== PF3D7_1417200 NOT family protein, putative, Plasmodium falciparum ==

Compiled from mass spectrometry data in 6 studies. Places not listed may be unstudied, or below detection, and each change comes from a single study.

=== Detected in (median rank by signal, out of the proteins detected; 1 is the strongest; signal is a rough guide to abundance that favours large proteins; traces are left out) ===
* cultured cells — no. 970 of 3800 (2 studies, 770 to 1200)
* asexual blood stage (Plasmodium falciparum with Homo sapiens) — no. 1300 of 5900 (1 study)
* cultured cells (Plasmodium falciparum with Homo sapiens) — no. 960 of 2500 (1 study)
* gametocytes — no. 1500 of 4300 (1 study)

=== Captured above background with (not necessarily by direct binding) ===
* PhIL1-BirA-GFP with biotin vs wild-type 3D7 with biotin, in streptavidin pull-downs from Plasmodium falciparum PfPhIL1-BirA-GFP blood-stage parasites vs streptavidin pull-downs from Plasmodium falciparum 3D7 blood-stage parasites: 3.3-fold (n=2)
* SPM3-BirA*-GFP pull-down vs parental control pull-down, in streptavidin pull-downs from Plasmodium falciparum 3D7-iGP stage III gametocytes grown in human erythrocytes: 2.4-fold (n=3)